OsJ_32559 (Carnitine/acylcarnitine translocase) in Oryza sativa

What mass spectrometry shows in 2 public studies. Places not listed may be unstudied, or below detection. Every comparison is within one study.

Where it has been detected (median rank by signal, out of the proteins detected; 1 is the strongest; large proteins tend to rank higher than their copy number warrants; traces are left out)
- leaf: #1300 of 7700 (2 studies, 890 to 1800)
- seed: #1400 of 6000 (1 study)

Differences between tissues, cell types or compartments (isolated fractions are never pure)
- seed vs leaf — Oryza sativa — 1.6-fold lower (n=3)